# fur (Transcriptional regulator Fur) in Pseudomonas putida

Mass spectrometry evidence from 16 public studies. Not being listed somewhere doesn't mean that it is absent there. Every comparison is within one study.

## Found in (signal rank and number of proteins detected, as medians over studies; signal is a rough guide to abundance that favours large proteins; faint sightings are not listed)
* cultured cells  no. 280 of 2000 (15 studies, middle half 250 to 350)

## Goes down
* membrane-enriched fraction of cultured Pseudomonas putida BIRD-1 ΔaepXVW mutant cells; 2-aminoethylphosphonate as sole phosphorus source vs low phosphate: 4.2x (n=3)
* Pseudomonas putida KT2440 cells; 50 uM PQQ vs DMSO, start-phase culture: 1.7x (n=4)